Sus scrofa EHMT1 (Euchromatic histone lysine methyltransferase 1)

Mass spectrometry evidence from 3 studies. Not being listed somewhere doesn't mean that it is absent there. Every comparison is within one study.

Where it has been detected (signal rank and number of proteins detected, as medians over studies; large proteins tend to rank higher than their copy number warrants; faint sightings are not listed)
* granulosa cells [no. 1600 of 3100 (1 study)]
* pancreatic ductal organoids [no. 3900 of 8300 (1 study)]
* pancreas [no. 4100 of 6000 (1 study)]